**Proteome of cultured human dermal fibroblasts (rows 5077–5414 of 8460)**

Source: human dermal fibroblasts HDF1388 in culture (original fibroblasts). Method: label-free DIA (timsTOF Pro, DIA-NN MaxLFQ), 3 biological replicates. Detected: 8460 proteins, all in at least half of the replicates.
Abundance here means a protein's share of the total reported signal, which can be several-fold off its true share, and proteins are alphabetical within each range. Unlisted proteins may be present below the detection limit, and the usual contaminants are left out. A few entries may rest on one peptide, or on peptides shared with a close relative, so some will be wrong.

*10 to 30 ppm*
- AACS (Acetoacetyl-CoA synthetase)
- ABCA6 (ATP-binding cassette sub-family A member 6)
- ABCB8 (Mitochondrial potassium channel ATP-binding subunit)
- ACSL5 (Long-chain-fatty-acid--CoA ligase 5)
- ACTN3 (Alpha-actinin-3)
- ACVR1 (Activin receptor type-1)
- AGPAT4 (1-acyl-sn-glycerol-3-phosphate acyltransferase delta)
- AIG1 (Androgen-induced gene 1 protein)
- AKAP8L (A-kinase anchor protein 8-like)
- AKAP9 (A-kinase anchor protein 9)
- AKT3 (RAC-gamma serine/threonine-protein kinase)
- AMBN (Ameloblastin)
- ANAPC15 (Anaphase-promoting complex subunit 15)
- ANKRD35 (Ankyrin repeat domain-containing protein 35)
- ANKRD52 (Serine/threonine-protein phosphatase 6 regulatory ankyrin repeat subunit C)
- ANKS1A (Ankyrin repeat and SAM domain-containing protein 1A)
- APBB1 (Amyloid beta precursor protein binding family B member 1)
- APH1B (Gamma-secretase subunit APH-1B)
- APOO (MICOS complex subunit MIC26)
- ASAP3 (Arf-GAP with SH3 domain, ANK repeat and PH domain-containing protein 3)
- ASF1A (Histone chaperone ASF1A)
- ATF6B (Cyclic AMP-dependent transcription factor ATF-6 beta)
- ATP2A3 (Sarcoplasmic/endoplasmic reticulum calcium ATPase 3)
- ATP5MJ (ATP synthase F(0) complex subunit j, mitochondrial)
- ATP8B1 (Phospholipid-transporting ATPase IC)
- ATP8B2 (Phospholipid-transporting ATPase ID)
- ATRX (Transcriptional regulator ATRX)
- BAZ2B (Bromodomain adjacent to zinc finger domain protein 2B)
- BGN (Biglycan)
- BORCS6 (BLOC-1-related complex subunit 6)
- BORCS7 (BLOC-1-related complex subunit 7)
- BRAF (Serine/threonine-protein kinase B-raf)
- BRD8 (Bromodomain-containing protein 8)
- BTD (Biotinidase)
- C15orf40 (UPF0235 protein C15orf40)
- C19orf12 (Protein C19orf12)
- C19orf47 (Uncharacterized protein C19orf47)
- C2orf69 (Mitochondrial protein C2orf69)
- CA5B (Carbonic anhydrase 5B, mitochondrial)
- CAPN15 (Calpain-15)
- CARMIL1 (F-actin-uncapping protein LRRC16A)
- CCNDBP1 (Cyclin-D1-binding protein 1)
- CDAN1 (Codanin-1)
- CDH13 (Cadherin-13)
- CEP250 (Centrosome-associated protein CEP250)
- CEP55 (Centrosomal protein of 55 kDa)
- CFAP298 (Cilia- and flagella-associated protein 298)
- CFP (Properdin)
- CIAO3 (Cytosolic iron-sulfur assembly component 3)
- CLASP2 (CLIP-associating protein 2)
- CLN6 (Ceroid-lipofuscinosis neuronal protein 6)
- CLPP (ATP-dependent Clp protease proteolytic subunit, mitochondrial)
- CLSTN3 (Calsyntenin-3)
- CNOT11 (CCR4-NOT transcription complex subunit 11)
- CNOT7 (CCR4-NOT transcription complex subunit 7)
- CPLANE1 (Ciliogenesis and planar polarity effector 1)
- CPXM2 (Inactive carboxypeptidase-like protein X2)
- CPZ (Carboxypeptidase Z)
- CRIP1 (Cysteine-rich protein 1)
- CRTC2 (CREB-regulated transcription coactivator 2)
- CTCF (Transcriptional repressor CTCF)
- CTDP1 (RNA polymerase II subunit A C-terminal domain phosphatase)
- CWC22 (Pre-mRNA-splicing factor CWC22 homolog)
- CYHR1 (Cysteine and histidine-rich protein 1)
- DAPL1 (Death-associated protein-like 1)
- DCAF1 (DDB1- and CUL4-associated factor 1)
- DCAF5 (DDB1- and CUL4-associated factor 5)
- DCDC1 (Doublecortin domain-containing protein 1)
- DDA1 (DET1- and DDB1-associated protein 1)
- DDX41 (Probable ATP-dependent RNA helicase DDX41)
- DDX52 (Probable ATP-dependent RNA helicase DDX52)
- DDX54 (ATP-dependent RNA helicase DDX54)
- DENND4A (C-myc promoter-binding protein)
- DENND5A (DENN domain-containing protein 5A)
- DGKQ (Diacylglycerol kinase theta)
- DHODH (Dihydroorotate dehydrogenase (quinone), mitochondrial)
- DHX40 (Probable ATP-dependent RNA helicase DHX40)
- DHX58 (ATP-dependent RNA helicase DHX58)
- DMXL1 (DmX-like protein 1)
- DNAAF10 (Dynein axonemal assembly factor 10)
- DOCK8 (Dedicator of cytokinesis protein 8)
- DPH3 (Diphthamide biosynthesis protein 3)
- DTD2 (D-aminoacyl-tRNA deacylase 2)
- DYM (Dymeclin)
- ECSIT (Evolutionarily conserved signaling intermediate in Toll pathway, mitochondrial)
- EGLN2 (Prolyl hydroxylase EGLN2)
- EIF4E3 (Eukaryotic translation initiation factor 4E type 3)
- ELMO1 (Engulfment and cell motility protein 1)
- ENPP3 (Ectonucleotide pyrophosphatase/phosphodiesterase family member 3)
- EPHA6 (Ephrin type-A receptor 6)
- ERCC3 (General transcription and DNA repair factor IIH helicase/translocase subunit XPB)
- ERG (Transcriptional regulator ERG)
- ETS1 (Protein C-ets-1)
- FAM118B (Protein FAM118B)
- FAM20C (Extracellular serine/threonine protein kinase FAM20C)
- FAM86C2P (Putative protein FAM86C2P)
- FAM89B (Leucine repeat adapter protein 25)
- FARS2 (Phenylalanine--tRNA ligase, mitochondrial)
- FAT4 (Protocadherin Fat 4)
- FBXO17 (F-box only protein 17)
- FBXW5 (F-box/WD repeat-containing protein 5)
- FER (Tyrosine-protein kinase Fer)
- FERRY3 (Ferry endosomal RAB5 effector complex subunit 3)
- FNBP1 (Formin-binding protein 1)
- FOXRED1 (FAD-dependent oxidoreductase domain-containing protein 1)
- FREM3 (FRAS1-related extracellular matrix protein 3)
- FSD1L (FSD1-like protein)
- FZD6 (Frizzled-6)
- GAS6 (Growth arrest-specific protein 6)
- GATB (Glutamyl-tRNA(Gln) amidotransferase subunit B, mitochondrial)
- GATC (Glutamyl-tRNA(Gln) amidotransferase subunit C, mitochondrial)
- GCFC2 (Intron Large complex component GCFC2)
- GEMIN6 (Gem-associated protein 6)
- GFM2 (Ribosome-releasing factor 2, mitochondrial)
- GK (Glycerol kinase)
- GPAM (Glycerol-3-phosphate acyltransferase 1, mitochondrial)
- GPR180 (Integral membrane protein GPR180)
- GRAMD2B (GRAM domain-containing protein 2B)
- GRK5 (G protein-coupled receptor kinase 5)
- GTF2H3 (General transcription factor IIH subunit 3)
- HACE1 (E3 ubiquitin-protein ligase HACE1)
- HAUS6 (HAUS augmin-like complex subunit 6)
- HDAC4 (Histone deacetylase 4)
- HEPHL1 (Ferroxidase HEPHL1)
- HK3 (Hexokinase-3)
- HPF1 (Histone PARylation factor 1)
- HPSE2 (Inactive heparanase-2)
- HYI (Putative hydroxypyruvate isomerase)
- IBA57 (Iron-sulfur cluster assembly factor IBA57, mitochondrial)
- IL13RA1 (Interleukin-13 receptor subunit alpha-1)
- INTS1 (Integrator complex subunit 1)
- IRF2BP2 (Interferon regulatory factor 2-binding protein 2)
- IRS2 (Insulin receptor substrate 2)
- KATNB1 (Katanin p80 WD40 repeat-containing subunit B1)
- KIAA1217 (Sickle tail protein homolog)
- KIF1B (Kinesin-like protein KIF1B)
- KIT (Mast/stem cell growth factor receptor Kit)
- KRIT1 (Krev interaction trapped protein 1)
- LENG8 (Leukocyte receptor cluster member 8)
- LENG9 (Leukocyte receptor cluster member 9)
- LUC7L (Putative RNA-binding protein Luc7-like 1)
- LY75 (Lymphocyte antigen 75)
- LYAR (Cell growth-regulating nucleolar protein)
- LYSMD2 (LysM and putative peptidoglycan-binding domain-containing protein 2)
- MAEA (E3 ubiquitin-protein transferase MAEA)
- MAPKAP1 (Target of rapamycin complex 2 subunit MAPKAP1)
- MAX (Protein max)
- MBP (Myelin basic protein)
- MCOLN1 (Mucolipin-1)
- MED12 (Mediator of RNA polymerase II transcription subunit 12)
- MED14 (Mediator of RNA polymerase II transcription subunit 14)
- MED23 (Mediator of RNA polymerase II transcription subunit 23)
- MED8 (Mediator of RNA polymerase II transcription subunit 8)
- MEPCE (7SK snRNA methylphosphate capping enzyme)
- MFAP4 (Microfibril-associated glycoprotein 4)
- MIB2 (E3 ubiquitin-protein ligase MIB2)
- MIER1 (Mesoderm induction early response protein 1)
- MIF4GD (MIF4G domain-containing protein)
- MMP17 (Matrix metalloproteinase-17)
- MOCS1 (Molybdenum cofactor biosynthesis protein 1)
- MPP1 (55 kDa erythrocyte membrane protein)
- MPP7 (MAGUK p55 subfamily member 7)
- MRPS12 (Small ribosomal subunit protein uS12m)
- MRPS26 (Small ribosomal subunit protein mS26)
- MRTFA (Myocardin-related transcription factor A)
- MSTO1 (Protein misato homolog 1)
- MTARC2 (Mitochondrial amidoxime reducing component 2)
- MTHFS (5-formyltetrahydrofolate cyclo-ligase)
- MTM1 (Myotubularin)
- MTMR10 (Myotubularin-related protein 10)
- MTMR2 (Phosphatidylinositol-3,5-bisphosphate 3-phosphatase MTMR2)
- MTX3 (Metaxin-3)
- NBEAL1 (Neurobeachin-like protein 1)
- NCKIPSD (NCK-interacting protein with SH3 domain)
- NEFM (Neurofilament medium polypeptide)
- NFAT5 (Nuclear factor of activated T-cells 5)
- NFIB (Nuclear factor 1 B-type)
- NFX1 (Transcriptional repressor NF-X1)
- NME7 (Nucleoside diphosphate kinase homolog 7)
- NOC4L (Nucleolar complex protein 4 homolog)
- NOL3 (Nucleolar protein 3)
- NTM (Neurotrimin)
- NVL (Nuclear valosin-containing protein-like)
- OPA3 (Optic atrophy 3 protein)
- OSBPL2 (Oxysterol-binding protein-related protein 2)
- OSR2 (Protein odd-skipped-related 2)
- PARD3B (Partitioning defective 3 homolog B)
- PARN (Poly(A)-specific ribonuclease PARN)
- PCDHGB7 (Protocadherin gamma-B7)
- PDCL (Phosducin-like protein)
- PGAP4 (GPI-N-acetylgalactosamine transferase PGAP4)
- PHF2 (Lysine-specific demethylase PHF2)
- PHLDB2 (Pleckstrin homology-like domain family B member 2)
- PIGG (GPI ethanolamine phosphate transferase 2, catalytic subunit)
- PIH1D1 (PIH1 domain-containing protein 1)
- PIK3CD (Phosphatidylinositol 4,5-bisphosphate 3-kinase catalytic subunit delta isoform)
- PIP4K2B (Phosphatidylinositol 5-phosphate 4-kinase type-2 beta)
- PIPOX (Peroxisomal sarcosine oxidase)
- PKP1 (Plakophilin-1)
- PLD1 (Phospholipase D1)
- PNMA1 (Paraneoplastic antigen Ma1)
- POLR1B (DNA-directed RNA polymerase I subunit RPA2)
- POLR1F (DNA-directed RNA polymerase I subunit RPA43)
- POLR2G (DNA-directed RNA polymerase II subunit RPB7)
- POMP (Proteasome maturation protein)
- PPP1R10 (Serine/threonine-protein phosphatase 1 regulatory subunit 10)
- PPP1R3D (Protein phosphatase 1 regulatory subunit 3D)
- PRADC1 (Protease-associated domain-containing protein 1)
- PRG3 (Proteoglycan 3)
- PRIM2 (DNA primase large subunit)
- PRMT3 (Protein arginine N-methyltransferase 3)
- PRPF38B (Pre-mRNA-splicing factor 38B)
- PSTPIP2 (Proline-serine-threonine phosphatase-interacting protein 2)
- PTP4A1 (Protein tyrosine phosphatase type IVA 1)
- PTPRF (Receptor-type tyrosine-protein phosphatase F)
- PUS3 (tRNA pseudouridine(38/39) synthase)
- PXMP4 (Peroxisomal membrane protein 4)
- PYGM (Glycogen phosphorylase, muscle form)
- QRICH1 (Transcriptional regulator QRICH1)
- QTRT2 (Queuine tRNA-ribosyltransferase accessory subunit 2)
- RAP2C (Ras-related protein Rap-2c)
- RB1CC1 (RB1-inducible coiled-coil protein 1)
- RBM19 (Probable RNA-binding protein 19)
- RBM22 (Pre-mRNA-splicing factor RBM22)
- RBM27 (RNA-binding protein 27)
- RBM33 (RNA-binding protein 33)
- RBMS2 (RNA-binding motif, single-stranded-interacting protein 2)
- RBSN (Rabenosyn-5)
- RCE1 (CAAX prenyl protease 2)
- RCOR1 (REST corepressor 1)
- RDH10 (Retinol dehydrogenase 10)
- RDH13 (Retinol dehydrogenase 13)
- REL (Proto-oncogene c-Rel)
- RGN (Regucalcin)
- RIN2 (Ras and Rab interactor 2)
- RNASET2 (Ribonuclease T2)
- RNF13 (E3 ubiquitin-protein ligase RNF13)
- RNF141 (RING finger protein 141)
- RNF25 (E3 ubiquitin-protein ligase RNF25)
- ROBO1 (Roundabout homolog 1)
- RPRD2 (Regulation of nuclear pre-mRNA domain-containing protein 2)
- RRP8 (Ribosomal RNA-processing protein 8)
- SACS (Sacsin)
- SDC1 (Syndecan-1)
- SEMA3A (Semaphorin-3A)
- SENP3 (Sentrin-specific protease 3)
- SEPTIN4 (Septin-4)
- SERPINB9 (Serpin B9)
- SESTD1 (SEC14 domain and spectrin repeat-containing protein 1)
- SET (Protein SET)
- SGPP1 (Sphingosine-1-phosphate phosphatase 1)
- SH2B1 (SH2B adapter protein 1)
- SH3BP5L (SH3 domain-binding protein 5-like)
- SH3RF1 (E3 ubiquitin-protein ligase SH3RF1)
- SHC3 (SHC-transforming protein 3)
- SHKBP1 (SH3KBP1-binding protein 1)
- SIPA1L3 (Signal-induced proliferation-associated 1-like protein 3)
- SLC25A43 (Solute carrier family 25 member 43)
- SLC66A3 (Solute carrier family 66 member 3)
- SNF8 (Vacuolar-sorting protein SNF8)
- SNTA1 (Alpha-1-syntrophin)
- SNUPN (Snurportin-1)
- SNX19 (Sorting nexin-19)
- SNX24 (Sorting nexin-24)
- SNX30 (Sorting nexin-30)
- SOS1 (Son of sevenless homolog 1)
- SPEF2 (Sperm flagellar protein 2)
- SPG11 (Spatacsin)
- SPRYD3 (SPRY domain-containing protein 3)
- SRBD1 (S1 RNA-binding domain-containing protein 1)
- SRPK1 (SRSF protein kinase 1)
- SRRM3 (Serine/arginine repetitive matrix protein 3)
- STAU2 (Double-stranded RNA-binding protein Staufen homolog 2)
- STEEP1 (STING ER exit protein)
- STK11 (Serine/threonine-protein kinase STK11)
- SUGP1 (SURP and G-patch domain-containing protein 1)
- SYNE1 (Nesprin-1)
- SYNE3 (Nesprin-3)
- SYTL2 (Synaptotagmin-like protein 2)
- TAMM41 (Phosphatidate cytidylyltransferase, mitochondrial)
- TAPBPL (Tapasin-related protein)
- TASOR (Protein TASOR)
- TAX1BP1 (Tax1-binding protein 1)
- TCTN3 (Tectonic-3)
- TEAD1 (Transcriptional enhancer factor TEF-1)
- TERF2 (Telomeric repeat-binding factor 2)
- TFB2M (Dimethyladenosine transferase 2, mitochondrial)
- TFIP11 (Tuftelin-interacting protein 11)
- THOC7 (THO complex subunit 7)
- TLCD3A (TLC domain-containing protein 3A)
- TM7SF3 (Transmembrane 7 superfamily member 3)
- TMC2 (Transmembrane channel-like protein 2)
- TMCO3 (Transmembrane and coiled-coil domain-containing protein 3)
- TMED8 (Protein TMED8)
- TMEM161A (Transmembrane protein 161A)
- TMEM254 (Transmembrane protein 254)
- TMEM256 (Transmembrane protein 256)
- TMEM59 (Transmembrane protein 59)
- TMEM87A (Transmembrane protein 87A)
- TNFRSF10B (Tumor necrosis factor receptor superfamily member 10B)
- TNFRSF12A (Tumor necrosis factor receptor superfamily member 12A)
- TPST1 (Protein-tyrosine sulfotransferase 1)
- TRMT2A (tRNA (uracil-5-)-methyltransferase homolog A)
- TRPT1 (tRNA 2'-phosphotransferase 1)
- TRRAP (Transformation/transcription domain-associated protein)
- TSEN54 (tRNA-splicing endonuclease subunit Sen54)
- TTC14 (Tetratricopeptide repeat protein 14)
- TTC17 (Tetratricopeptide repeat protein 17)
- TTC38 (Tetratricopeptide repeat protein 38)
- TYW3 (tRNA wybutosine-synthesizing protein 3 homolog)
- UBAP2 (Ubiquitin-associated protein 2)
- UBE2A (Ubiquitin-conjugating enzyme E2 A)
- UBE2J2 (Ubiquitin-conjugating enzyme E2 J2)
- UBE3B (Ubiquitin-protein ligase E3B)
- UPF3B (Regulator of nonsense transcripts 3B)
- UQCC1 (Ubiquinol-cytochrome c reductase complex assembly factor 1)
- USP11 (Ubiquitin carboxyl-terminal hydrolase 11)
- USP16 (Ubiquitin carboxyl-terminal hydrolase 16)
- USP32 (Ubiquitin carboxyl-terminal hydrolase 32)
- UTP20 (Small subunit processome component 20 homolog)
- UTP25 (U3 small nucleolar RNA-associated protein 25 homolog)
- VAMP2 (Vesicle-associated membrane protein 2)
- VMA12 (Vacuolar ATPase assembly protein VMA12)
- VMA22 (Vacuolar ATPase assembly protein VMA22)
- VWA8 (von Willebrand factor A domain-containing protein 8)
- VWCE (von Willebrand factor C and EGF domain-containing protein)
- WDFY2 (WD repeat and FYVE domain-containing protein 2)
- WDR24 (GATOR2 complex protein WDR24)
- WDR41 (WD repeat-containing protein 41)
- WFIKKN2 (WAP, Kazal, immunoglobulin, Kunitz and NTR domain-containing protein 2)
- WTAP (Pre-mRNA-splicing regulator WTAP)
- ZBTB44 (Zinc finger and BTB domain-containing protein 44)
- ZFP36L1 (mRNA decay activator protein ZFP36L1)
- ZMAT2 (Zinc finger matrin-type protein 2)
- ZNF346 (Zinc finger protein 346)
- ZNF646 (Zinc finger protein 646)
- ZNF800 (Zinc finger protein 800)
- ZYG11B (Protein zyg-11 homolog B)